Title: CLIP2 Uncharacterized protein, Gallus gallus

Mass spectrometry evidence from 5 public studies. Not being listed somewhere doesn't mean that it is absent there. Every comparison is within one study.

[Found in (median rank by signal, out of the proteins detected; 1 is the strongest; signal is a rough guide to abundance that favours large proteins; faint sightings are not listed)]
- brain  rank 720 of 6300 (1 study)
- embryonic fibroblasts  rank 800 of 2300 (1 study)
- chondrogenic micromass culture  rank 1700 of 5900 (1 study)
- midbrain  rank 2300 of 5800 (1 study)
- bursa of Fabricius (Gallus gallus with Reticuloendotheliosis virus)  rank 2500 of 5600 (1 study)

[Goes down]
- chondrogenic micromass cultures from chicken embryonic limb bud chondroprogenitor cells | day 6 vs day 1 of chondrogenic culture | 2.4x (n=3)